## Ccdc150 (Coiled-coil domain-containing protein 150), Mus musculus [Q8CDI7]

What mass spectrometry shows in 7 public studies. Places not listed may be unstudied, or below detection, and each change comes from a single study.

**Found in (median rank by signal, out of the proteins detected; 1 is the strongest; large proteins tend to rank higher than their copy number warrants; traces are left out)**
* cardiac outflow tract; no. 1900 of 6200 (1 study)
* Th2 cells; no. 2800 of 7100 (1 study)
* skeletal muscle; no. 2500 of 4600 (1 study)
* embryonic stem cells; no. 4600 of 7200 (1 study)

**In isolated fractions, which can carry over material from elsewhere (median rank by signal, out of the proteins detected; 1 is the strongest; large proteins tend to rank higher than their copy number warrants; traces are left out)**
* bone marrow neutrophils, neutrophil extracellular traps; no. 820 of 4600 (1 study)

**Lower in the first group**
* TRF2ts Trf2-/-;p53-/- mouse embryonic fibroblasts; Ube2d3 knockdown vs control shRNA, both after 3 h telomere uncapping at 37 °C: 2.2-fold (n=3)
* TRF2ts Trf2-/-;p53-/- mouse embryonic fibroblasts; LB100 vs control shRNA without drug, both after 3 h telomere uncapping at 37 °C: 1.9-fold (n=3)
* distant normal liver tissue of mice with hepatocellular carcinoma; HCC recurrence vs no recurrence: 1.9-fold (n=7)